# Ifit3 (Interferon-induced protein with tetratricopeptide repeats 3) in Mus musculus

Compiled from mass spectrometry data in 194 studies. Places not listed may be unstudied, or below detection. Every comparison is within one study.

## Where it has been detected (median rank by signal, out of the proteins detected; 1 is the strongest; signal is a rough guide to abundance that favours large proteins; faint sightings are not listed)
pericytes  rank 100 of 5000 (1 study)
liver sinusoidal endothelial cells  rank 200 of 6500 (1 study)
bone marrow-derived macrophages  rank 760 of 6100 (9 studies, middle half 520 to 940)
cultured microglia  rank 960 of 7000 (1 study)
inhibitory forebrain neurons  rank 730 of 3800 (1 study)
preosteoclasts  rank 990 of 5600 (1 study)
skin fibroblasts  rank 1000 of 5400 (1 study)
spinal cord macrophages  rank 1300 of 8400 (1 study)
lung tumor  rank 1200 of 5500 (1 study)
liver endothelial cells  rank 1000 of 4100 (1 study)
cortex  rank 1300 of 6700 (1 study)
mIMCD3 cells  rank 1300 of 5400 (1 study)
cerebrospinal fluid  rank 1000 of 2800 (1 study)
immortalized bone marrow-derived macrophages  rank 1200 of 3700 (2 studies, 1200 to 1300)
bone marrow-derived dendritic cells (Mus musculus with Murine coronavirus)  rank 1100 of 2600 (1 study)
mammary xenograft tumor (Homo sapiens with Mus musculus)  rank 2200 of 8100 (1 study)
suprachiasmatic nucleus  rank 930 of 1500 (1 study)
astrocytes  rank 2000 of 6800 (2 studies, 1300 to 2700)
splenic CD4+ T cells  rank 1000 of 1700 (1 study)
midbrain  rank 1700 of 5100 (1 study)
neural retina  rank 2000 of 5300 (1 study)
retina  rank 2600 of 7500 (2 studies, 1300 to 3900)
immortalized macrophages  rank 1300 of 1900 (1 study)
lung  rank 2400 of 6300 (13 studies, middle half 1500 to 2900)
diaphragm  rank 2400 of 6100 (1 study)
peripheral nerve  rank 1700 of 2900 (1 study)
B cells  rank 2400 of 6000 (1 study)
colon  rank 2800 of 8200 (4 studies, 1000 to 3400)
sciatic nerve  rank 2600 of 6700 (4 studies, 1700 to 4900)
spleen T cells  rank 1800 of 3300 (1 study)
hepatocytes  rank 2600 of 6600 (3 studies, 1100 to 5000)
small intestine  rank 2500 of 6000 (2 studies, 640 to 4400)
lung neutrophils  rank 2200 of 4200 (1 study)
naive CD4+ T cells  rank 2300 of 4200 (2 studies, 2100 to 2600)
cortical thymic epithelial cells  rank 2000 of 2900 (1 study)
brain endothelial cells  rank 2800 of 5500 (3 studies, 850 to 2800)
ML-1 cells  rank 3200 of 7100 (1 study)
podocytes  rank 3300 of 7400 (1 study)
liver  rank 3100 of 6200 (28 studies, middle half 2400 to 4200)
splenic red pulp macrophages  rank 3100 of 6400 (1 study)
heart left ventricle  rank 2800 of 4600 (2 studies, 2700 to 2800)
forebrain  rank 3500 of 7600 (1 study)
kidney  rank 3000 of 5500 (10 studies, middle half 2000 to 3500)
pancreatic islets  rank 3500 of 7200 (2 studies, 2900 to 4100)
large intestine  rank 3500 of 7300 (1 study)
cerebellum  rank 3100 of 5300 (2 studies, 2400 to 3800)
thoracic aorta  rank 3800 of 7900 (1 study)
brain  rank 3700 of 6900 (5 studies, 1500 to 5200)
CD4+ T cells  rank 3700 of 7100 (3 studies, 3600 to 4500)
CD8+ T cells  rank 3700 of 7100 (3 studies, 3000 to 4000)
dorsal root ganglion  rank 3900 of 7900 (3 studies, 2900 to 4400)
soleus muscle  rank 3100 of 4800 (1 study)
kidney glomerulus  rank 4200 of 8800 (1 study)
bEnd.3 cells  rank 3300 of 5300 (2 studies, 2900 to 3600)
activated CD4+ T cells  rank 3000 of 4400 (1 study)
thalamus  rank 4300 of 8800 (1 study)
subcutaneous white adipose tissue  rank 3600 of 6100 (3 studies, 3200 to 3600)
gonadal adipose tissue  rank 3700 of 6400 (1 study)
microglia  rank 3800 of 6700 (6 studies, 1000 to 5500)
embryonic fibroblasts  rank 4100 of 7700 (5 studies, 2400 to 5500)
left ventricle  rank 3400 of 5300 (2 studies, 3300 to 3500)
heart  rank 3300 of 4800 (5 studies, 2700 to 4100)
brown adipose tissue  rank 3400 of 5300 (4 studies, 2800 to 5000)
RAW264.7 cells  rank 3300 of 4900 (1 study)
fibroblasts  rank 3300 of 4800 (1 study)
T cells  rank 3900 of 6100 (1 study)
blood myeloid cells  rank 3900 of 6000 (1 study)
adipose tissue  rank 4100 of 6500 (1 study)
subcutaneous adipose tissue  rank 4800 of 8700 (1 study)
thymus  rank 4700 of 7900 (2 studies, 4600 to 4800)
spleen  rank 4900 of 8100 (7 studies, 2400 to 5700)
visceral adipose tissue  rank 5100 of 8700 (1 study)
gonadal white adipocytes  rank 5300 of 7600 (1 study)

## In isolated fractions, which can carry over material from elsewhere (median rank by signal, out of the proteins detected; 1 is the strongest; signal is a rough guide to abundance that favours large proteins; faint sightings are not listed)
bone marrow-derived macrophages, extracellular vesicles  rank 150 of 830 (1 study)
gonadal white adipocytes, culture medium  rank 1600 of 6900 (1 study)
liver, cytoplasm  rank 1800 of 6600 (1 study)

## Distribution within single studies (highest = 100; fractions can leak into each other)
cultured microglia 100, microglia 4
small intestine 100, lung 25, large intestine 16, spleen 14, down to brain 5
sciatic nerve 100, dorsal root ganglion 53, paw skin 23, dorsal spinal cord 22

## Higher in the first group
cytoplasmic fraction of bone marrow cells from INR leukemic mice co-cultured with bone marrow endothelial cells | Compound 27 Elovl1 inhibitor (5 days) vs vehicle | 4.9-fold (n=3)
membrane fraction of bone marrow cells from INR leukemic mice co-cultured with bone marrow endothelial cells | Compound 27 Elovl1 inhibitor (7 days) vs vehicle | 2.4-fold (n=3)
GM-CSF-induced bone marrow-derived dendritic cells from mice | MHV-A59 infection (24 h) vs mock | 5.8-fold (n=3)
bone marrow-derived macrophages from mice | LPS (24 h) vs untreated, wild type | 5.6-fold (n=3)
bone marrow-derived macrophages from mice | LPS (48 h) vs untreated, wild type | 3.8-fold (n=3)
bone marrow-derived macrophages of C57BL/6 mice differentiated in culture with CSF1 | LPS vs untreated | 20-fold (n=3)
conditioned medium (secretome) of cultured c-Rel knockout mouse bone marrow-derived macrophages | M1 polarisation vs M0, c-Rel knockout macrophages | quantified only in KO M1 (n=4)
bone marrow-derived macrophages differentiated in vitro with M-CSF from C57BL/6J mice | LPS (10 ng/ml, 24 h) vs untreated | 3.6-fold (n=4)
interscapular brown adipose tissue of mice | high-fat diet vs normal chow diet | 2.2-fold (n=4)
CD8 T cells from spleen of mice | Ant2 knockout vs wild type | quantified only in Ant2 knockout (n=5)
corpus callosum of mice | lysolecithin lesion at 7 dpi vs no injection | quantified only in 7 dpi (n=4)
corpus callosum of mice | lysolecithin lesion at 14 dpi vs no injection | quantified only in 14 dpi (n=5)
immortalized mouse embryonic fibroblasts | Clpp knockout vs control, both with non-targeting siRNA | quantified only in CLPP KO (n=3)
immortalized mouse embryonic fibroblasts | Clpp knockout plus Lonp1 knockdown vs control | quantified only in CLPP KO + LONP1 KD (n=3)
heart tissue of mice | heterozygous Chchd10 mutant knock-in vs wild type | 1.5-fold (n=4)
hippocampus of mice | anti-GluN1 autoantibody treatment vs control | 3.5-fold (n=10)
hippocampus of female mice | Tg-SwDI vs wild type, both placebo treated | 2-fold (n=4)
immortalized adult-derived mouse microglial (IMG) cells | LPS (24 h) vs untreated, in wild type cells | 19-fold (n=3)
immortalized adult-derived mouse microglial (IMG) cells | LPS (24 h) vs untreated, in Kdm5b knockout cells | 3-fold (n=3)
immortalized bone marrow-derived macrophages (iBMDMs) from mouse | LPS (200 ng/ml, 8 h) vs untreated | 4.9-fold (n=4)
immortalised bone marrow-derived macrophages (iBMDM) from mice, control sgRNA | LPS (6 h) vs untreated | 3-fold (n=4)
immortalised bone marrow-derived macrophages (iBMDM) from mice, control sgRNA | LPS (12 h) vs untreated | 2.5-fold (n=4)
immortalized bone-marrow-derived macrophages from mice | Pam3CSK4 (100 ng/mL, 6 h) vs untreated | 1.9-fold (n=3)
immortalized bone-marrow-derived macrophages from mice | extracellular Kdo2-lipid A (1 ng/mL, 24 h) vs untreated | 2.4-fold (n=3)
immortalized bone-marrow-derived macrophages from mice | transfected Kdo2-lipid A (1 ng/mL, 24 h) vs untreated | 1.6-fold (n=3)
immortalized bone-marrow-derived macrophages from mice | Pam3CSK4 priming then transfected Kdo2-lipid A vs untreated | 3.9-fold (n=3)
immortalized bone-marrow-derived macrophages from mice | Pam3CSK4 priming then transfected lipid IVa vs untreated | 1.5-fold (n=3)
immortalized mouse macrophages with CRISPR MARCKS knockout | LPS (6 h) vs untreated, in MARCKS knockout cells | quantified only in KO LPS 6 h (n=3)
immortalized mouse macrophages with CRISPR MARCKS knockout | LPS (24 h) vs untreated, in MARCKS knockout cells | quantified only in KO LPS 24 h (n=3)
kidney of adult male C57BL/6 mice | sepsis-associated acute kidney injury vs sepsis without kidney injury, both 24 h after LPS | 4.2-fold (n=6)
kidney of mice with hepatocyte-specific Uox deletion and control mice | liver-specific Uox knockout vs control | 1.7-fold (n=6)
left ventricle of adult mice | high-fat diet, L-NAME and chronic hypoxia vs standard chow diet | 2-fold (n=5)
leukemia stem cell-enriched GFP+Kit+ bone marrow cells from mice transplanted with LSK cells transduced with an oncogene | AML1-ETO-driven vs MLL-AF9-driven leukemia | quantified only in AML1-ETO (n=4)
liver of mice | CDAHFD vs regular chow | 2.3-fold (n=6)
liver of mice fed a choline-deficient, L-amino acid-defined, high-fat diet | CGI-58 ASO vs control ASO, both on CDAHFD | 2-fold (n=6)
liver of mice | HPRT1 DsiRNA lipid nanoparticles vs no lipid nanoparticles, wild type | 15-fold (n=3)
liver of mice | HPRT1 DsiRNA lipid nanoparticles vs no lipid nanoparticles, LDLR knockout | 12-fold (n=3)
liver of mice | advanced NASH (fibrotic) vs normal | 1.6-fold (n=8)
cytoplasmic fraction of livers from 3-month-old C57BL/6 mice | hepatocyte-specific Atg7 knockout vs control | 4.3-fold
liver of adult mice | ACE2 knockout vs wild type | 1.6-fold (n=4)
liver of mice | high-fat diet vs normal chow diet | 1.9-fold (n=8)
lungs of 22-week-old C57BL/6J mice | H5N1 NS1 mutant (4 d) vs mock | quantified only in H5N1 NS1 4 d (n=3)
lungs of 22-week-old C57BL/6J mice | H5N1 NS1 mutant (7 d) vs mock | quantified only in H5N1 NS1 7 d (n=3)
lung of adult male C57BL/6 mice | LPS vs saline control | 2.9-fold (n=3)
lung of adult male C57BL/6 mice | LPS plus insulin vs saline control | 2.3-fold (n=3)
lung of adult C57BL/6J mice | bleomycin (21 days) vs PBS, in wild type | 1.3-fold (n=3)
mouse macrophages in culture | Neisseria OMVs (50 µg/mL, 24 h) vs PBS | 47-fold (n=3)
macrophages differentiated in culture from mouse Hoxb8 progenitors with M-CSF | LPS (100 ng/ml, 24 h) vs untrained | 53-fold (n=4)
macrophages differentiated in culture from mouse Hoxb8 progenitors with M-CSF | poly(I:C) (10 µg/ml, 24 h) vs untrained | 77-fold (n=4)
CD11b-positive microglia isolated from cerebrum of mice | APP NL-G-F knock-in vs wild type, 12 months old | 3.3-fold (n=3)
CD11b-positive microglia isolated by magnetic sorting from brains of adult mice | LPS preconditioning vs saline, both after tMCAO, PI3Kgamma knockout | 3.7-fold (n=4)
acutely isolated (CD11b MACS) microglia from mice | Cln3Δex7/8 homozygous vs control, at 12 months of age | 1.6-fold (n=4)
FACS-sorted microglia from brains of adult C57BL/6 mice | human P301L tau AAV vs control AAV, without prior alcohol | 3.1-fold (n=15)
FACS-sorted microglia from brains of adult C57BL/6 mice | human P301L tau AAV vs control AAV, both after early-life alcohol exposure | 1.7-fold (n=16)
MutuDC dendritic cell line from mouse | CpG vs mock | quantified only in CpG (n=3)
neural retina of mice at postnatal day 18 | rd10 (vehicle-treated) vs normal C57BL/6J | 4.5-fold (n=4)
pancreas of mice | cerulein-induced acute pancreatitis vs sham | 1.9-fold (n=6)
proximal colon of mice | treated vs untreated | 1.7-fold (n=8)
mouse RAW264.7 macrophage cell line | IFN-γ and LPS (24 h) vs untreated | 45-fold (n=3, technical repeats)
mouse RAW264.7 macrophage cell line | IL-4 (48 h) vs untreated | 4.9-fold (n=3, technical repeats)
phagosomes isolated from RAW264.7 mouse macrophages | IFN-γ activation vs resting | quantified only in IFN-γ (n=3)
RAW264.7-Dox-Cas9 mouse macrophage cells with Cas9 induced by doxycycline | LPS vs untreated, in ROSA control knockout cells | 12-fold (n=3)
right ventricle of male C57BL/6J mice | old (20 months) vs young (3 months) | 1.6-fold (n=5)
right ventricle of adult mice | high-fat diet, L-NAME and chronic hypoxia vs standard chow diet | 2-fold (n=4)
sciatic nerve of C57BL/6J mice | 14-week-old vs 4-week-old females | 2.6-fold (n=3)
spleen of C57BL/6J mice | 4 weeks vs 1 week of age | 5.6-fold (n=10)

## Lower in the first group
primary B cells from mouse lymph nodes | activated vs naive | 28-fold (n=3)
CD19+ B cells sorted from lymph nodes of adult C57BL/6 mice | LPS and IL-4 (24 h) vs naive | 1.8-fold (n=3)
B cells purified from lymph nodes of adult C57BL/6 mice | anti-CD40 (40 h) vs naive | 10-fold (n=3)
B cells purified from lymph nodes of adult C57BL/6 mice | anti-CD40 + IL-4 (40 h) vs naive | 41-fold (n=3)
B cells purified from lymph nodes of adult C57BL/6 mice | anti-IgM (40 h) vs naive | 60-fold (n=3)
B cells purified from lymph nodes of adult C57BL/6 mice | anti-IgM + anti-CD40 (40 h) vs naive | 100-fold (n=3); this study has 2 more such comparisons
bone marrow-derived macrophages of C57BL/6 mice differentiated in culture with CSF1 | dexamethasone vs untreated | 22-fold (n=3)
bone marrow-derived macrophages of C57BL/6 mice differentiated in culture with CSF1 | CpdA with LPS vs LPS alone | 2-fold (n=3)
bone marrow-derived macrophages differentiated in vitro with M-CSF from C57BL/6J mice | LPS plus dexamethasone vs LPS alone (24 h) | 2-fold (n=4)
CD8+ T cells from wild-type mice | CD3/CD28 stimulation for 48 h vs not stimulated, Foxk1 knockout | 5.4-fold (n=4)
cultured mouse cells with wild-type ZNG1 | Beng50 vs untreated, wild-type cells | 1.7-fold (n=4)
medium conditioned for 24 h by gonadal white adipose tissue adipocytes from high-fat-diet-fed mice | medium from Atg7 knockout adipocytes vs medium from wild type adipocytes, both on high-fat diet | 9.5-fold (n=4)
mouse HL-1 cardiomyocyte cells | hypoxia (10% O2) 24 h vs normoxia | 13-fold (n=3)
mouse HL-1 cardiomyocyte cells | hypoxia (10% O2) 48 h vs normoxia | 18-fold (n=3)
Hoxb8-immortalized myeloid progenitors from C57BL/6 mice differentiated into macrophages in culture | CCDC134 knockout vs control sgRen | 6.3-fold (n=4)
hypothalamus of male diet-induced obese C57BL/6J mice | GLP-1RA vs vehicle | 1.8-fold (n=5)
immortalized adult-derived mouse microglial (IMG) cells | Kdm5b knockout pool vs wild type, both with LPS for 24 h | 3-fold (n=3)
immortalized bone marrow-derived macrophages (iBMDMs) from mouse | norbergenin (50 µM, 1 h) pretreatment before LPS vs LPS alone | 5.2-fold (n=4)
immortalized bone-marrow-derived macrophages from mice | extracellular lipid IVa vs extracellular Kdo2-lipid A (1 ng/mL, 24 h) | 2.4-fold (n=3)
liver of mice | liver-specific Lonp1 knockout vs wild type | 1.9-fold (n=3)
liver of adult male CD2F1 mice | C26 tumour-bearing cachexia vs PBS control, both vehicle-treated | 1.9-fold (n=4)
liver of mice | treadmill exercise training vs sedentary, both on a high-fat diet | 2-fold (n=8)
RAW264.7-Dox-Cas9 mouse macrophage cells with Cas9 induced by doxycycline | Psmb7 knockout vs ROSA control knockout, both stimulated with LPS | 1.8-fold (n=3)

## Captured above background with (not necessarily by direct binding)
nucleic acid affinity pull-downs from lysates of mouse RAW 264.7 macrophages | 5' cap ssRNA vs 5' hydroxyl ssRNA | quantified only in ssRNA-CAP (n=4)
nucleic acid affinity pull-downs from lysates of mouse RAW 264.7 macrophages | 5' cap0 ssRNA vs 5' hydroxyl ssRNA | quantified only in ssRNA-CAP0 (n=4)
nucleic acid affinity pull-downs from lysates of mouse RAW 264.7 macrophages | 5' cap1 ssRNA vs 5' hydroxyl ssRNA | quantified only in ssRNA-CAP1 (n=4)
nucleic acid affinity pull-downs from lysates of mouse RAW 264.7 macrophages | 5' cap0 dsRNA vs 5' hydroxyl dsRNA | quantified only in dsRNA-CAP0 (n=4)

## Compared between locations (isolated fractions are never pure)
Mus musculus | dorsal spinal cord vs dorsal root ganglia | 2.4-fold lower (n=6)
Mus musculus | pDC vs cDC2 | 3.2-fold lower (n=4)

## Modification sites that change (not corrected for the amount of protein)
S327 phosphorylation (Q64345): mouse NMuMG mammary epithelial cells stably expressing the indicated construct | Fgfr2 lacking exon 18 fused to Bicc1 vs full-length Fgfr2 fused to Bicc1 | 2.4-fold higher (n=3)